## Baker's yeast grown with a 3D-printed PLA matrix versus plain static liquid culture

Saccharomyces cerevisiae was grown overnight at 30 °C in YPD without shaking, either in a plain tube or in a tube holding a submerged 3D-printed polylactic acid (PLA) lattice. The matrix was designed to bring solid-state fermentation to liquid culture and increases yeast biomass over static culture alone. Whole-cell proteomes of the two formats are compared.

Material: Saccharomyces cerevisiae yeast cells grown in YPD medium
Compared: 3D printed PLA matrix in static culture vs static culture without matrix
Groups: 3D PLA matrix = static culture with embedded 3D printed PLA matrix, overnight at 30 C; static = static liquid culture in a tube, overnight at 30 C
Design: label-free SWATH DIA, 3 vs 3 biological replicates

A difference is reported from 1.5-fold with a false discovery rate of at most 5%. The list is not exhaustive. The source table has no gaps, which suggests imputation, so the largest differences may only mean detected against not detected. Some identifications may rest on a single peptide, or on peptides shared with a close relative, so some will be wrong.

Of 1257 proteins compared, 66 were higher and 25 lower in “3D PLA matrix” than in “static”.

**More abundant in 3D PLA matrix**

| Gene | Protein name | Fold change | Consistent replicates |
| --- | --- | --- | --- |
| VIN7_9000 | YML079W-like protein | 6.2× | 3/3 |
| GRS66_008856 | PA14 domain-containing protein | 5.8× | 3/3 |
| CENPK1137D_1214 | ornithine carbamoyltransferase | 4.5× | 3/3 |
| CENPK1137D_559 | S-adenosylmethionine synthase | 4.5× | 3/3 |
| CENPK1137D_4473 | Hbn1p | 4.1× | 3/3 |
| CENPK1137D_1304 | Glyceraldehyde-3-phosphate dehydrogenase | 4× | 3/3 |
| SAM2 | S-adenosylmethionine synthase | 3.5× | 3/3 |
| CENPK1137D_3141 | Squalene monooxygenase | 3.2× | 3/3 |
| CENPK1137D_1962 | Citrulline--aspartate ligase | 3.1× | 3/3 |
| VIN7_1356 | Protein ARG5,6, mitochondrial | 2.9× | 3/3 |
| CENPK1137D_4934 | Glycine cleavage system H protein | 2.9× | 3/3 |
| CENPK1137D_2104 | Acetylornithine aminotransferase, mitochondrial | 2.8× | 3/3 |
| K7_COX15 | K7_Cox15p | 2.8× | 3/3 |
| CENPK1137D_1673 | Acetyl-CoA acetyltransferase | 2.8× | 3/3 |
| CENPK1137D_363 | alcohol dehydrogenase (NADP(+)) | 2.7× | 3/3 |
| VIN7_0427 | Peptide hydrolase | 2.7× | 3/3 |
| CENPK1137D_1174 | Dihydroorotate dehydrogenase (fumarate) | 2.6× | 3/3 |
| CENPK1137D_2919 | Acyl-CoA desaturase | 2.6× | 3/3 |
| TDH1_2 | Glyceraldehyde-3-phosphate dehydrogenase | 2.5× | 3/3 |
| CENPK1137D_4625 | Vesicular-fusion protein SEC18 | 2.4× | 3/3 |
| CENPK1137D_790 | Dihydroorotase | 2.4× | 3/3 |
| TIF6 | Eukaryotic translation initiation factor 6 | 2.4× | 3/3 |
| FAA1_1 | Long-chain-fatty-acid--CoA ligase 1 | 2.3× | 3/3 |
| CENPK1137D_558 | YLR179Cp-like protein | 2.3× | 3/3 |
| sod2 | Superoxide dismutase | 2.3× | 3/3 |
| CENPK1137D_2801 | Cysteine proteinase 1, mitochondrial | 2.2× | 3/3 |
| CENPK1137D_44 | C-22 sterol desaturase ERG5 | 2.2× | 3/3 |
| CENPK1137D_3463 | Hmf1p | 2.2× | 3/3 |
| CENPK1137D_1583 | Isopentenyl-diphosphate Delta-isomerase | 2.1× | 3/3 |
| ADH1 | Alcohol dehydrogenase | 2.1× | 3/3 |
| CENPK1137D_3852 | Pst2p | 2.1× | 3/3 |
| YER094C | PUP3-like protein | 2.1× | 3/3 |
| CENPK1137D_3249 | glucan 1,3-beta-glucosidase | 2× | 3/3 |
| CENPK1137D_314 | Ceramide very long chain fatty acid hydroxylase | 2× | 3/3 |
| VIN7_1269 | Orotidine 5'-phosphate decarboxylase | 2× | 3/3 |
| VIN7_0671 | YDL086W-like protein | 2× | 3/3 |
| CENPK1137D_541 | Acetyl-coenzyme A synthetase | 2× | 3/3 |
| CENPK1137D_1462 | Cps1p | 1.9× | 3/3 |
| CENPK1137D_3841 | Aminomethyltransferase | 1.9× | 3/3 |
| CENPK1137D_312 | Pre8p | 1.9× | 3/3 |
| CENPK1137D_4361 | D-lactate dehydratase | 1.9× | 3/3 |
| CENPK1137D_675 | HRR25-interacting protein 1 | 1.8× | 3/3 |
| CENPK1137D_1972 | Glutathione synthetase | 1.8× | 3/3 |
| CENPK1137D_424 | thioredoxin-dependent peroxiredoxin | 1.8× | 3/3 |
| CENPK1137D_3364 | Dihydrolipoyl dehydrogenase | 1.8× | 3/3 |
| CENPK1137D_3619 | UV excision repair protein RAD23 | 1.8× | 3/3 |
| SHM2 | Serine hydroxymethyltransferase | 1.8× | 3/3 |
| CENPK1137D_1398 | Superoxide dismutase | 1.7× | 3/3 |
| CENPK1137D_4499 | Ycp4p | 1.7× | 3/3 |
| CENPK1137D_3319 | Cys-Gly metallodipeptidase DUG1 | 1.7× | 3/3 |
| IMA1A | Oligo-1,6-glucosidase IMA1 | 1.7× | 3/3 |
| CENPK1137D_3016 | Scm4p | 1.7× | 3/3 |
| SU7_1841 | Eukaryotic translation initiation factor 5A | 1.7× | 3/3 |
| CENPK1137D_3863 | Coproporphyrinogen oxidase | 1.7× | 3/3 |
| CENPK1137D_3869 | Triosephosphate isomerase | 1.6× | 3/3 |
| CENPK1137D_1769 | Spe3p | 1.6× | 3/3 |
| CENPK1137D_2107 | Vps21p | 1.6× | 3/3 |
| CENPK1137D_2809 | SEC14 homolog 3 | 1.6× | 3/3 |
| CENPK1137D_5008 | Mmf1p | 1.6× | 3/3 |
| CENPK1137D_1052 | Sedoheptulose 1,7-bisphosphatase | 1.6× | 3/3 |
| CENPK1137D_2246 | Wtm1p | 1.6× | 3/3 |
| CENPK1137D_3977 | Peptidyl-prolyl cis-trans isomerase | 1.6× | 3/3 |
| CENPK1137D_4556 | Pyrophosphate phospho-hydrolase | 1.6× | 3/3 |
| KO01_01441 | MEI4p Meiosis-specific protein involved in forming DSBs | 1.6× | 3/3 |
| CENPK1137D_4432 | General transcriptional corepressor TUP1 | 1.5× | 3/3 |
| CENPK1137D_352 | 1,3-beta-glucanosyltransferase | 1.5× | 3/3 |

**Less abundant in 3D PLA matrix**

| Symbol | Protein name | Fold change | Consistent replicates |
| --- | --- | --- | --- |
| CENPK1137D_3746 | Rpp1ap | 8.3× | 3/3 |
| CENPK1137D_1803 | DNA-directed RNA polymerases I and III subunit RPAC1 | 7.2× | 3/3 |
| CENPK1137D_4977 | Efb1p | 3.4× | 3/3 |
| CENPK1137D_3212 | Protein SDA1 | 2.6× | 3/3 |
| CENPK1137D_808 | Ornithine aminotransferase | 2.6× | 3/3 |
| CENPK1137D_5439 | Sbp1p | 2.4× | 3/3 |
| GPD2 | Glycerol-3-phosphate dehydrogenase [NAD(+)] | 1.9× | 3/3 |
| CENPK1137D_5177 | Cab2p | 1.9× | 3/3 |
| CENPK1137D_4516 | Hsp30p | 1.8× | 3/3 |
| EC1118_1D0_6326g | Hxt7p | 1.8× | 3/3 |
| CENPK1137D_218 | Sso2p | 1.8× | 3/3 |
| CENPK1137D_740 | Actin-related protein 2/3 complex subunit 3 | 1.7× | 3/3 |
| CENPK1137D_3177 | Zpr1p | 1.7× | 3/3 |
| CENPK1137D_5006 | glycerol-1-phosphatase | 1.7× | 3/3 |
| CENPK1137D_4891 | Hek2p | 1.7× | 3/3 |
| HXK1 | Phosphotransferase | 1.6× | 3/3 |
| K7_DBP2 | ATP-dependent RNA helicase DBP2 | 1.6× | 3/3 |
| CENPK1137D_2049 | Sti1p | 1.6× | 3/3 |
| CENPK1137D_3125 | Nsr1p | 1.6× | 3/3 |
| K7_SIK1 | Nucleolar protein 56 | 1.6× | 3/3 |
| BMH1_1 | 14-3-3 protein | 1.5× | 3/3 |
| CENPK1137D_4259 | Npl3p | 1.5× | 3/3 |
| K7_SPT16 | FACT complex subunit | 1.5× | 3/3 |
| CENPK1137D_998 | Ribosome assembly factor mrt4 | 1.5× | 3/3 |
| VIN7_4061 | non-chaperonin molecular chaperone ATPase | 1.5× | 3/3 |

Arginine biosynthesis enzymes (ornithine carbamoyltransferase, argininosuccinate synthase, ARG5,6 and acetylornithine aminotransferase), S-adenosylmethionine synthases and sterol-pathway enzymes such as squalene monooxygenase, ERG5 and isopentenyl-diphosphate isomerase are higher with the matrix. Much of this shift is also seen in shaken flask cultures compared with static ones, so it may reflect better growth or aeration rather than something specific to the plastic.